tusE Sulfurtransferase TusE, Escherichia coli

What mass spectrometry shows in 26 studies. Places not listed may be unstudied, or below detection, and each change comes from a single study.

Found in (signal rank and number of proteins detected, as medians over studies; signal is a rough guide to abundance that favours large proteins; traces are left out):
- cultured cells (Escherichia coli with Escherichia virus T7)	rank 1200 of 2700 (1 study)
- cultured cells	rank 1300 of 2000 (22 studies, middle half 990 to 1400)
- cultured cells (Escherichia coli with Escherichia phage hildybeyeler)	rank 1600 of 2400 (1 study)
- biofilm (Proteus mirabilis with Escherichia coli)	rank 3100 of 5300 (1 study)
- biofilm (Proteus mirabilis with Escherichia coli with Enterococcus faecalis)	rank 3300 of 5700 (1 study)

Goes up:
- Escherichia coli MG1655 cultures grown to mid-log phase | rpoB H526Y mutant vs wild type | 2.5× (n=3)